Phosphotyrosine sites in human TMD8 lymphoma cells expressing BTK L528W after pirtobrutinib (1 to 202 of 404)

L528W is a BTK mutation found in patients whose lymphoma or leukaemia resists BTK inhibitors; it leaves the kinase enzymatically impaired, yet B-cell receptor signalling continues. TMD8 lymphoma cells carrying this mutant were pretreated for one hour with the non-covalent BTK inhibitor pirtobrutinib or with vehicle. They were then stimulated through surface IgM and treated with pervanadate to block tyrosine phosphatases. Tyrosine-phosphorylated peptides were enriched with an antibody and compared between the two treatments.

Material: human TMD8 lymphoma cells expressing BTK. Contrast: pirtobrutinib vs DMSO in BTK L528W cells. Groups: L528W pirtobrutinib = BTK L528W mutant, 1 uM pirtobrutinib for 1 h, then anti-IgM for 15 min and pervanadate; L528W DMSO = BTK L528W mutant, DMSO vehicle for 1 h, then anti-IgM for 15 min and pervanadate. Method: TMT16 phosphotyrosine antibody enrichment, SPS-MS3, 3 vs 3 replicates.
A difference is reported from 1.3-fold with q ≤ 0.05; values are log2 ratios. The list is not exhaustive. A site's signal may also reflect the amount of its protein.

Of 699 phosphotyrosine sites compared, 184 were higher and 220 lower in “L528W pirtobrutinib” than in “L528W DMSO”.

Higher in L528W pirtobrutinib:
gene,site,accession,log2_fold_change,same_direction_in,q
SYK,Y629,P43405,+1.1,3/3,3e-05
STAM,Y198,Q92783,+1.1,3/3,6e-05
STAM2,Y192,O75886,+1.1,3/3,0.0001
ATIC,Y104,P31939,+1.1,3/3,0.001
PAK1/PAK2,Y474,Q13153,+1.0,3/3,0.001
GAB1,Y627,Q13480,+1.0,3/3,0.0001
STAT3,Y705,P40763,+1.0,3/3,1e-05
FGD6,Y760,Q6ZV73,+1.0,3/3,0.0002
PLEC,Y4393,Q15149,+1.0,3/3,0.0004
SYK,Y323,P43405,+1.0,3/3,0.0005
BLK,Y501,P51451,+1.0,3/3,0.0002
TYK2,Y1054,P29597,+1.0,3/3,3e-05
JAK2,Y570,O60674,+1.0,3/3,7e-05
INPP5D,Y865,Q92835,+1.0,3/3,0.0002
MAPK3,Y204,P27361,+1.0,3/3,6e-05
MAPK14,Y182,Q16539,+0.9,3/3,0.0002
GSK3A,Y279,P49840,+0.9,3/3,0.0002
HIPK2,Y361,Q9H2X6,+0.9,3/3,0.0007
CAD,Y1890,P27708,+0.9,3/3,0.002
ALDOA,Y5,P04075,+0.9,3/3,0.03
G6PD,Y507,P11413,+0.9,3/3,8e-05
SLC9A9,Y631,Q8IVB4,+0.9,3/3,0.0008
SQSTM1,Y433,Q13501,+0.9,3/3,0.002
RUBCNL,Y274,Q9H714,+0.9,3/3,0.001
CDK2,Y15,P24941,+0.9,3/3,0.0001
PRKCD,Y313,Q05655,+0.8,3/3,0.0003
FES,Y513,P07332,+0.8,3/3,0.0002
NCK1,Y105,P16333,+0.8,3/3,2e-05
PRP4K,Y849,Q13523,+0.8,3/3,0.0003
SIGLEC10,Y691,Q96LC7,+0.8,3/3,0.0002
SYK,Y352,P43405,+0.8,3/3,0.0001
PTPRF,Y1621,P10586,+0.8,3/3,0.0001
PRKD2,Y378,Q9BZL6,+0.8,3/3,0.003
SIGLEC5,Y544,O15389,+0.8,3/3,0.0002
FRMD4A,Y620,Q9P2Q2,+0.8,3/3,0.0003
BTLA,Y282,Q7Z6A9,+0.8,3/3,0.0003
FCRL5,Y924,Q96RD9,+0.8,3/3,0.0003
PEAK1,Y387,Q9H792,+0.8,3/3,0.004
CDK5,Y15,Q00535,+0.8,3/3,0.002
SIGLEC5,Y520,O15389,+0.8,3/3,0.0002
MAPK13,Y182,O15264,+0.8,3/3,0.0002
EEF1A1,Y141,P68104,+0.8,3/3,0.0006
FGD6,Y748,Q6ZV73,+0.8,3/3,0.0003
FCRL5,Y954,Q96RD9,+0.8,3/3,0.0004
DYRK1B,Y273,Q9Y463,+0.8,3/3,0.0005
SIGLEC10,Y667,Q96LC7,+0.8,3/3,0.001
SLC12A4,Y17,Q9UP95,+0.8,3/3,0.004
MAP4K1,Y563,Q92918,+0.8,3/3,0.01
ARHGAP26,Y371,Q9UNA1,+0.7,3/3,0.001
CBLB/CBL,Y363,Q13191,+0.7,3/3,0.003
SIRPA,Y429,P78324,+0.7,3/3,0.0001
ARAP2,Y77,Q8WZ64,+0.7,3/3,0.0007
GAB1,Y659,Q13480,+0.7,3/3,0.0005
LYN,Y473,P07948,+0.7,3/3,0.004
TRIP11,Y452,Q15643,+0.7,3/3,8e-05
ANKS1A,Y455,Q92625,+0.7,3/3,0.0003
NCK2,Y110,O43639,+0.7,3/3,0.001
SIGLEC6,Y446,O43699,+0.7,3/3,0.0004
KIDINS220,Y1572,Q9ULH0,+0.7,3/3,0.0001
EZR,Y354,P15311,+0.7,3/3,0.0001
SNAP23,Y139,O00161,+0.7,3/3,0.001
PFDN6,Y82,O15212,+0.7,3/3,0.007
PJA2,Y63,O43164,+0.7,3/3,0.0003
MOB1B,Y26,Q7L9L4,+0.7,3/3,0.0001
PTPN11,Y580,Q06124,+0.7,3/3,0.0002
HABP4,Y339,Q5JVS0,+0.7,3/3,0.003
MAP4K1,Y28,Q92918,+0.7,3/3,0.0009
PTPN6,Y536,P29350,+0.7,3/3,0.0006
FCRL2,Y502,Q96LA5,+0.7,3/3,0.0006
RFFL,Y34,Q8WZ73,+0.7,3/3,0.004
NUFIP2,Y218,Q7Z417,+0.7,3/3,0.0001
SIN3A,Y1101,Q96ST3,+0.7,3/3,0.01
KIF16B,Y1069,Q96L93,+0.7,3/3,0.0005
PGK1,Y76,P00558,+0.7,3/3,0.002
PIK3C2A,Y73,O00443,+0.7,3/3,0.004
ALDOA/ALDOC,Y204,P04075,+0.7,3/3,0.002
RPL3,Y307,P39023,+0.7,3/3,0.0006
MAPK7,Y221,Q13164,+0.7,3/3,0.0007
PTPN6,Y564,P29350,+0.7,3/3,0.0006
CCT5,Y274,P48643,+0.7,3/3,0.0008
RAD21,Y211,O60216,+0.7,3/3,0.0006
MAPK10,Y223,P53779,+0.7,3/3,0.002
RPS3A,Y256,P61247,+0.7,3/3,0.0002
RBCK1,Y330,Q9BYM8,+0.7,3/3,0.0002
PEAK1,Y635,Q9H792,+0.6,3/3,0.0007
KIAA1217,Y1194,Q5T5P2,+0.6,3/3,0.004
NUFIP2,Y619,Q7Z417,+0.6,3/3,0.004
PTPN6,Y541,P29350,+0.6,3/3,0.0006
FES,Y713,P07332,+0.6,3/3,0.01
WNK1,Y2276,Q9H4A3,+0.6,3/3,0.0006
NEDD9,Y166,Q14511,+0.6,3/3,0.02
PIK3R1,Y467,P27986,+0.6,3/3,0.003
LCP1,Y48,P13796,+0.6,3/3,0.004
PDLIM1,Y321,O00151,+0.6,3/3,0.0002
CD82,Y261,P27701,+0.6,3/3,0.01
VPS50,Y597,Q96JG6,+0.6,3/3,0.003
SART1,Y102,O43290,+0.6,3/3,0.0003
XRN1,Y369,Q8IZH2,+0.6,3/3,0.009
MAPK9,Y185,P45984,+0.6,3/3,0.0006
DNAJA1,Y381,P31689,+0.6,3/3,0.01

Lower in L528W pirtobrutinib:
gene,site,protein_id,log2_fold_change,same_direction_in,q
BTK,Y334,Q06187,-3.6,3/3,1e-05
KLC2,Y354,Q9H0B6,-3.1,3/3,1e-06
TNRC6B,Y1134,Q9UPQ9,-3.0,3/3,1e-05
ATXN2,Y454,Q99700,-2.9,3/3,5e-06
PIK3C2A,Y1200,O00443,-2.9,3/3,1e-05
IRF4,Y335,Q15306,-2.9,3/3,1e-06
HSP90B1,Y652,P14625,-2.8,2/2,5e-06
VIM,Y117,P08670,-2.8,3/3,6e-06
FAM120A,Y898,Q9NZB2,-2.8,3/3,1e-06
LARP4B,Y470,Q92615,-2.8,3/3,2e-07
CLNS1A,Y200,P54105,-2.5,3/3,1e-05
ALG13,Y211,Q9NP73,-2.5,3/3,5e-06
CFAP298,Y245,P57076,-2.5,3/3,4e-06
EIF3B,Y768,P55884,-2.3,3/3,6e-06
STIP1,Y383,P31948,-2.2,3/3,1e-05
TBL1XR1,Y446,Q9BZK7,-2.1,3/3,1e-06
DVL3,Y17,Q92997,-2.1,3/3,6e-06
CSTF3,Y708,Q12996,-2.1,3/3,7e-06
FIP1L1,Y113,Q6UN15,-2.1,3/3,1e-05
CDKN2AIP,Y115,Q9NXV6,-2.1,3/3,7e-06
PABPC4,Y297,Q13310,-2.0,3/3,0.0003
TUBA1B/TUBA1C,Y399,P68363,-2.0,3/3,1e-06
ANKRD54,Y67,Q6NXT1,-2.0,3/3,7e-05
IRF4,Y325,Q15306,-2.0,3/3,9e-05
RBM5,Y791,P52756,-1.9,3/3,1e-05
RAN,Y39,P62826,-1.9,3/3,4e-05
KIF14,Y255,Q15058,-1.9,3/3,6e-06
SUGT1,Y47,Q9Y2Z0,-1.9,2/2,0.0001
AP3D1,Y682,O14617,-1.9,3/3,2e-05
BTK,Y134,Q06187,-1.9,3/3,4e-06
NUP107,Y296,P57740,-1.9,3/3,3e-05
IRF4,Y414,Q15306,-1.8,3/3,4e-06
CEP350,Y1076,Q5VT06,-1.8,2/2,0.0002
BIRC6,Y4288,Q9NR09,-1.8,2/2,9e-05
GEMIN5,Y1039,Q8TEQ6,-1.8,3/3,4e-06
TARS1,Y284,P26639,-1.8,3/3,0.0001
DDX20,Y756,Q9UHI6,-1.8,3/3,0.0002
N4BP2,Y652,Q86UW6,-1.7,3/3,5e-06
INTS7,Y935,Q9NVH2,-1.7,3/3,4e-06
SZRD1,Y95,Q7Z422,-1.7,3/3,4e-06
KIF14,Y1023,Q15058,-1.7,3/3,7e-05
NFATC2,Y752,Q13469,-1.6,3/3,0.0001
PLCG2,Y753,P16885,-1.6,3/3,9e-06
ZNF330,Y253,Q9Y3S2,-1.6,3/3,0.0002
C9orf78,Y118,Q9NZ63,-1.6,3/3,8e-06
BCAR3,Y266,O75815,-1.6,3/3,9e-05
PDLIM1,Y306,O00151,-1.6,3/3,4e-05
GIGYF2,Y1168,Q6Y7W6,-1.6,3/3,0.0002
SND1,Y329,Q7KZF4,-1.6,3/3,4e-06
FUBP3,Y53,Q96I24,-1.6,3/3,8e-05
ATP6V1F,Y98,Q16864,-1.5,3/3,6e-05
CSTF2,Y115,P33240,-1.5,3/3,5e-06
TGS1,Y39,Q96RS0,-1.4,3/3,3e-05
TPD52L2,Y106,O43399,-1.4,3/3,1e-05
TNRC6A,Y525,Q8NDV7,-1.4,3/3,0.0003
TNKS1BP1,Y90,Q9C0C2,-1.4,3/3,0.0002
SCAI,Y82,Q8N9R8,-1.4,3/3,0.0006
AARS1,Y667,P49588,-1.4,3/3,5e-06
CNN2,Y191,Q99439,-1.4,3/3,5e-06
CTTNBP2NL,Y447,Q9P2B4,-1.4,2/2,0.0005
SERBP1,Y207,Q8NC51,-1.4,3/3,7e-06
RIF1,Y2211,Q5UIP0,-1.4,3/3,0.0003
KLC2,Y382,Q9H0B6,-1.4,3/3,5e-06
FKBP15,Y605,Q5T1M5,-1.4,3/3,5e-05
PRRC2C,Y26,Q9Y520,-1.3,3/3,0.0006
MYO9A,Y2454,B2RTY4,-1.3,3/3,0.001
MINK1,Y706,Q8N4C8,-1.3,3/3,1e-05
GIGYF1,Y935,O75420,-1.3,2/2,0.001
CNN2,Y231,Q99439,-1.3,3/3,6e-06
NCOR1,Y1212,O75376,-1.3,3/3,0.0001
ARID3B,Y42,Q8IVW6,-1.3,3/3,0.002
ASCC1,Y326,Q8N9N2,-1.3,3/3,0.0004
BCAR1,Y67,P56945,-1.3,3/3,0.0001
NFX1,Y231,Q12986,-1.3,3/3,3e-05
IDI1,Y173,Q13907,-1.3,3/3,0.0007
GBF1,Y206,Q92538,-1.3,3/3,8e-05
GAK,Y338,O14976,-1.3,2/2,0.0004
HNRNPA3,Y373,P51991,-1.3,3/3,8e-05
AKAP8,Y311,O43823,-1.3,2/2,0.002
TSC1,Y297,Q92574,-1.3,2/2,0.002
RBM27,Y789,Q9P2N5,-1.3,3/3,0.0001
PSMD9,Y70,O00233,-1.2,3/3,0.0003
KIAA1217,Y548,Q5T5P2,-1.2,3/3,5e-06
SUGT1,Y61,Q9Y2Z0,-1.2,3/3,0.0004
SEC16A,Y1202,O15027,-1.2,3/3,0.0006
ZNRD2,Y69,O60232,-1.2,2/2,0.005
HSPA9,Y118,P38646,-1.2,3/3,0.002
CNN2,Y184,Q99439,-1.2,3/3,0.0001
APC,Y1102,P25054,-1.2,3/3,3e-05
EIF4H,Y101,Q15056,-1.2,3/3,0.0003
PLCG2,Y482,P16885,-1.2,3/3,0.001
UBXN1,Y242,Q04323,-1.2,3/3,5e-05
EXOC4,Y247,Q96A65,-1.2,3/3,1e-05
DNAJC7,Y327,Q99615,-1.2,3/3,0.002
BRAP,Y373,Q7Z569,-1.1,3/3,0.002
USP42,Y1069,Q9H9J4,-1.1,2/2,0.02
N4BP1,Y415,O75113,-1.1,3/3,1e-05
USP47,Y1363,Q96K76,-1.1,3/3,0.0006
HSP90AA1,Y604,P07900,-1.1,3/3,0.009
PLCG2,Y759,P16885,-1.1,3/3,7e-06

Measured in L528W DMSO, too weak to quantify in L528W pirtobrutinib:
gene,residue,protein_id,replicates_detected
BTK,Y223,Q06187,3/3
BTK,Y344,Q06187,3/3

Phosphorylation on BTK itself falls most: Y334 is sharply lower, and Y223 and Y344 were not detected after the drug. The IRF4 sites Y335 and Y325 and sites on the RNA-granule proteins ATXN2, TNRC6B, LARP4B and FAM120A also fall. Sites that rise include SYK, STAT3 Y705, JAK2, TYK2 and the ERK1 and p38 activation loops; these may partly reflect a drop in overall tyrosine phosphorylation.